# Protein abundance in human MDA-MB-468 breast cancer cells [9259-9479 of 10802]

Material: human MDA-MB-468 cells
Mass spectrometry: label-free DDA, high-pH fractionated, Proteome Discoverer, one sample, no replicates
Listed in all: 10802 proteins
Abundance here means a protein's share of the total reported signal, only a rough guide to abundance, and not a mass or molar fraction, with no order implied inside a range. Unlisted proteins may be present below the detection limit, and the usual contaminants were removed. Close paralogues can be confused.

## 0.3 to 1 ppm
gene	protein_name
ABHD3	Phospholipase ABHD3
ACOT2	Acyl-coenzyme A thioesterase 2, mitochondrial
ACOX2	Peroxisomal acyl-coenzyme A oxidase 2
ACSL6	Long-chain-fatty-acid--CoA ligase 6
ACSM2B	Acyl-coenzyme A synthetase ACSM2B, mitochondrial
ADAMTS12	A disintegrin and metalloproteinase with thrombospondin motifs 12
ADAMTS17	A disintegrin and metalloproteinase with thrombospondin motifs 17
ADPRM	Manganese-dependent ADP-ribose/CDP-alcohol diphosphatase
ALDH3B1	Aldehyde dehydrogenase family 3 member B1
ALPK3	Alpha-protein kinase 3
ANKRD13C	Ankyrin repeat domain-containing protein 13C
ANTXR2	Anthrax toxin receptor 2
APBB1IP	Amyloid beta A4 precursor protein-binding family B member 1-interacting protein
AREG	Amphiregulin
ARHGAP25	Rho GTPase-activating protein 25
ARHGAP42	Rho GTPase-activating protein 42
ARL6IP6	ADP-ribosylation factor-like protein 6-interacting protein 6
ARSD	Arylsulfatase D
ATP23	Mitochondrial inner membrane protease ATP23 homolog
ATP6V1C2	V-type proton ATPase subunit C 2
B3GNTL1	Queuosine-tRNA galactosyltransferase
BAIAP2L2	BAR/IMD domain-containing adapter protein 2-like 2
BBS7	BBSome complex member BBS7
BNIP3	BCL2/adenovirus E1B 19 kDa protein-interacting protein 3
C19orf25	UPF0449 protein C19orf25
C4BPA	C4b-binding protein alpha chain
CALML4	Calmodulin-like protein 4
CC2D2A	Coiled-coil and C2 domain-containing protein 2A
CCDC149	Coiled-coil domain-containing protein 149
CD22	B-cell receptor CD22
CDC14A	Dual specificity protein phosphatase CDC14A
CDKN2B	Cyclin-dependent kinase 4 inhibitor B
CEP72	Centrosomal protein of 72 kDa
CFLAR	CASP8 and FADD-like apoptosis regulator
CLGN	Calmegin
CNKSR2	Connector enhancer of kinase suppressor of ras 2
CNTN1	Contactin-1
COA8	Cytochrome c oxidase assembly factor 8
COL7A1	Collagen alpha-1(VII) chain
CPAP	Centrosomal P4.1-associated protein
CPE	Carboxypeptidase E
CR2	Complement receptor type 2
CRACD	Capping protein-inhibiting regulator of actin dynamics
CRY2	Cryptochrome-2
CST3	Cystatin-C
CTAG2	Cancer/testis antigen 2
CYP4F12	Cytochrome P450 4F12
CYP7B1	Cytochrome P450 7B1
CYREN	Cell cycle regulator of non-homologous end joining
DCLRE1C	Protein artemis
DHX58	ATP-dependent RNA helicase DHX58
DLX3	Homeobox protein DLX-3
DNAJA4	DnaJ homolog subfamily A member 4
DNAL4	Dynein axonemal light chain 4
DUSP16	Dual specificity protein phosphatase 16
EFNA1	Ephrin-A1
EGFL7	Epidermal growth factor-like protein 7
EIF4E3	Eukaryotic translation initiation factor 4E type 3
ELFN2	Protein phosphatase 1 regulatory subunit 29
ERBB4	Receptor tyrosine-protein kinase erbB-4
ERFE	Erythroferrone
ERN2	Serine/threonine-protein kinase/endoribonuclease IRE2
FAAH2	Fatty-acid amide hydrolase 2
FAM13B	Protein FAM13B
FAM174A	Membrane protein FAM174A
FCHO1	F-BAR domain only protein 1
FRMD4B	FERM domain-containing protein 4B
GALC	Galactocerebrosidase
GJA5	Gap junction alpha-5 protein
GLI3	Transcriptional activator GLI3
GOLGA8A	Golgin subfamily A member 8A
GPX7	Glutathione peroxidase 7
GRAMD2A	GRAM domain-containing protein 2A
HACD1	Very-long-chain (3R)-3-hydroxyacyl-CoA dehydratase 1
HDAC11	Histone deacetylase 11
HGSNAT	Heparan-alpha-glucosaminide N-acetyltransferase
HIC2	Hypermethylated in cancer 2 protein
HOXA5	Homeobox protein Hox-A5
HOXC10	Homeobox protein Hox-C10
HOXD13	Homeobox protein Hox-D13
HS3ST3A1	Heparan sulfate glucosamine 3-O-sulfotransferase 3A1
HS6ST2	Heparan-sulfate 6-O-sulfotransferase 2
ICAM5	Intercellular adhesion molecule 5
IER5L	Immediate early response gene 5-like protein
IL22RA1	Interleukin-22 receptor subunit alpha-1
IL7R	Interleukin-7 receptor subunit alpha
INVS	Inversin
IRF5	Interferon regulatory factor 5
ITGA8	Integrin alpha-8
JAM3	Junctional adhesion molecule C
KCNQ5	Potassium voltage-gated channel subfamily KQT member 5
KIF26B	Kinesin-like protein KIF26B
KLB	Beta-klotho
KLF10	Krueppel-like factor 10
KLF6	Krueppel-like factor 6
KLHL24	Kelch-like protein 24
KLHL25	Kelch-like protein 25
KRT20	Keratin, type I cytoskeletal 20
LDHD	Probable D-lactate dehydrogenase, mitochondrial
LHX4	LIM/homeobox protein Lhx4
LIMD2	LIM domain-containing protein 2
LIX1L	LIX1-like protein
LOXL4	Lysyl oxidase homolog 4
LRFN1	Leucine-rich repeat and fibronectin type III domain-containing protein 1
MAMLD1	Mastermind-like domain-containing protein 1
MARVELD1	MARVEL domain-containing protein 1
MBD6	Methyl-CpG-binding domain protein 6
MCOLN1	Mucolipin-1
MCOLN3	Mucolipin-3
MCTP2	Multiple C2 and transmembrane domain-containing protein 2
MED11	Mediator of RNA polymerase II transcription subunit 11
MEX3B	RNA-binding protein MEX3B
MLX	Max-like protein X
MPND	MPN domain-containing protein
MR1	Major histocompatibility complex class I-related protein 1
MRC2	C-type mannose receptor 2
NDST2	Bifunctional heparan sulfate N-deacetylase/N-sulfotransferase 2
NEB	Nebulin
NGEF	Ephexin-1
NME4	Nucleoside diphosphate kinase, mitochondrial
NR1H2	Oxysterols receptor LXR-beta
NRG1	Pro-neuregulin-1, membrane-bound isoform
OLFML3	Olfactomedin-like protein 3
ORM2	Alpha-1-acid glycoprotein 2
OTUD1	OTU domain-containing protein 1
PAQR7	Membrane progestin receptor alpha
PAX6	Paired box protein Pax-6
PCSK2	Neuroendocrine convertase 2
PCSK6	Proprotein convertase subtilisin/kexin type 6
PEX2	Peroxisome biogenesis factor 2
PHC1	Polyhomeotic-like protein 1
PIGN	GPI ethanolamine phosphate transferase 1
PLAGL2	Zinc finger protein PLAGL2
PLK2	Serine/threonine-protein kinase PLK2
PMEPA1	Protein TMEPAI
PRADC1	Protease-associated domain-containing protein 1
PRDM16	Histone-lysine N-methyltransferase PRDM16
PRICKLE1	Prickle-like protein 1
PRKX	cAMP-dependent protein kinase catalytic subunit PRKX
PRLR	Prolactin receptor
PRR3	Proline-rich protein 3
PRUNE2	Protein prune homolog 2
PTPN21	Tyrosine-protein phosphatase non-receptor type 21
PXYLP1	2-phosphoxylose phosphatase 1
RAB40C	Ras-related protein Rab-40C
RAB6B	Ras-related protein Rab-6B
RAD51D	DNA repair protein RAD51 homolog 4
RAPGEF5	Rap guanine nucleotide exchange factor 5
RASSF10	Ras association domain-containing protein 10
RBM20	RNA-binding protein 20
RECK	Reversion-inducing cysteine-rich protein with Kazal motifs
REV1	DNA repair protein REV1
RIMS2	Regulating synaptic membrane exocytosis protein 2
RITA1	RBPJ-interacting and tubulin-associated protein 1
ROBO2	Roundabout homolog 2
SAMD10	Sterile alpha motif domain-containing protein 10
SDK1	Protein sidekick-1
SEMA4B	Semaphorin-4B
SEMA7A	Semaphorin-7A
SERINC5	Serine incorporator 5
SERPINF1	Pigment epithelium-derived factor
SLC10A3	P3 protein
SLC29A3	Equilibrative nucleoside transporter 3
SLC35A2	UDP-galactose translocator
SLC46A3	Lysosomal proton-coupled steroid conjugate and bile acid symporter SLC46A3
SLC49A4	Solute carrier family 49 member 4
SLC7A2	Cationic amino acid transporter 2
SLX4IP	Protein SLX4IP
SMIM19	Small integral membrane protein 19
SPPL3	Signal peptide peptidase-like 3
SPRED1	Sprouty-related, EVH1 domain-containing protein 1
SREK1IP1	Protein SREK1IP1
STX19	Syntaxin-19
SWSAP1	ATPase SWSAP1
TAF4B	Transcription initiation factor TFIID subunit 4B
TBC1D14	TBC1 domain family member 14
TCP11L2	T-complex protein 11-like protein 2
TDRD15	Tudor domain-containing protein 15
TEF	Thyrotroph embryonic factor
TFDP2	Transcription factor Dp-2
TGFBR3	Transforming growth factor beta receptor type 3
TMEM35A	Novel acetylcholine receptor chaperone
TNFRSF10B	Tumor necrosis factor receptor superfamily member 10B
TOB1	Protein Tob1
TPCN2	Two pore channel protein 2
TRAK1	Trafficking kinesin-binding protein 1
TRPV4	Transient receptor potential cation channel subfamily V member 4
TSPAN18	Tetraspanin-18
TSPYL4	Testis-specific Y-encoded-like protein 4
TUBAL3	Tubulin alpha chain-like 3
TULP4	Tubby-related protein 4
UBE2Q2	Ubiquitin-conjugating enzyme E2 Q2
UBE2W	Ubiquitin-conjugating enzyme E2 W
UGT1A1	UDP-glucuronosyltransferase 1A1
ULBP1	UL16-binding protein 1
UQCR10	Cytochrome b-c1 complex subunit 9
URM1	Ubiquitin-related modifier 1
VAMP5	Vesicle-associated membrane protein 5
WNT10A	Protein Wnt-10a
ZBTB34	Zinc finger and BTB domain-containing protein 34
ZC3H10	Zinc finger CCCH domain-containing protein 10
ZC3H6	Zinc finger CCCH domain-containing protein 6
ZNF134	Zinc finger protein 134
ZNF205	Transcriptional repressor RHIT
ZNF226	Zinc finger protein 226
ZNF32	Zinc finger protein 32
ZNF320	Zinc finger protein 320
ZNF480	Zinc finger protein 480
ZNF484	Zinc finger protein 484
ZNF513	Zinc finger protein 513
ZNF525	Zinc finger protein 525
ZNF548	Zinc finger protein 548
ZNF584	Zinc finger protein 584
ZNF611	Zinc finger protein 611
ZNF628	Zinc finger protein 628
ZNF697	Zinc finger protein 697
ZNF707	Zinc finger protein 707
ZNF850	Zinc finger protein 850
ZNF875	Zinc finger protein 875
ZSCAN20	Zinc finger and SCAN domain-containing protein 20
ZSWIM7	Zinc finger SWIM domain-containing protein 7